Title: yrfG (GMP/IMP nucleotidase YrfG) in Escherichia coli

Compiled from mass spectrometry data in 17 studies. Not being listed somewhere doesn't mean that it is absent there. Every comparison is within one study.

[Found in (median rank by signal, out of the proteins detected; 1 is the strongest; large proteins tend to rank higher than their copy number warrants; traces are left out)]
• cultured cells (Escherichia coli with Escherichia virus T7) | rank 980 of 2700 (1 study)
• cultured cells | rank 1200 of 2300 (10 studies, middle half 1100 to 1400)
• biofilm | rank 1600 of 2500 (1 study)

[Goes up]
• TMN vs water control — biofilms of Escherichia coli strain Ec223 — 2.7× (n=4)
• editing-deficient IleRS vs wild-type IleRS, both with clpB deletion and norvaline added — Escherichia coli K-12 cells — 2.5× (n=4)
• norvaline added vs no addition, editing-deficient IleRS with clpB deletion — Escherichia coli K-12 cells — 2× (n=4)
• nitroxoline-resistant mutant M10 vs wild type — Escherichia coli ATCC 25922 grown to early stationary phase in Mueller-Hinton broth — 3.2× (n=4)
• glucose plus casamino acids vs glucose only, wild type — Escherichia coli BW25113 cells grown in M9 minimal medium — 2.1× (n=3)
• glucose plus casamino acids vs glucose only, strain LY177 — Escherichia coli cells grown in M9 minimal medium — 1.8× (n=3)

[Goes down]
• valine added vs no addition, editing-deficient IleRS with clpB deletion — Escherichia coli K-12 cells — 1.6× (n=4)
• fur deletion vs wild type, anaerobic growth — uropathogenic Escherichia coli CFT073 cells grown in MOPS glucose minimal medium — 1.7× (n=3)
• carbon starvation (4 h in M9 salts without carbon) vs exponential growth in LB — Escherichia coli K-12 cultures grown in LB — 8.4× (n=2)
• early stationary phase vs exponential phase — Escherichia coli K-12 DH5α cells grown in M9LB medium — 9.2× (n=3)
• argR deletion vs wild type, both in glucose plus casamino acids — Escherichia coli BW25113 cells grown in M9 minimal medium — 1.8× (n=3)